PA14_50510, DUF2288 domain-containing protein, Pseudomonas aeruginosa

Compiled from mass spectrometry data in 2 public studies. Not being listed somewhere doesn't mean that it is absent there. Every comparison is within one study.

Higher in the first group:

• nutrient-replete growth vs 48 h nitrogen starvation, in Pseudomonas aeruginosa UCBPP-PA14 cells in MOPS minimal medium: 2.7x (n=4)
• 3 h vs 1 h of growth, in Pseudomonas aeruginosa PA14 liquid cultures: 3.7x (n=4)

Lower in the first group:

• 6 h vs 1 h of growth, in Pseudomonas aeruginosa PA14 liquid cultures: 2.1x (n=4)
• 10 h vs 1 h of growth, in Pseudomonas aeruginosa PA14 liquid cultures: 2.4x (n=4)